**TG O-18:1_18:1_18:1**

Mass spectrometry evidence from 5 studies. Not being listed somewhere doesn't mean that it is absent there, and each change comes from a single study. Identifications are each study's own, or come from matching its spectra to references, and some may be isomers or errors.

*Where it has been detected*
whole body (Haemonchus contortus)	1 study
bone (Homo sapiens)	1 study
kidney (Mus musculus)	1 study
liver (Mus musculus)	1 study

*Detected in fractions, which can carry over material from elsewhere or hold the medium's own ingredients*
skeletal muscle, mitochondria (Mus musculus)	1 study

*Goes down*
low vs high oleic acid diet, both with vehicle [blood plasma of B16F10 melanoma-bearing C57BL/6 mice]: 4.4× (n=6)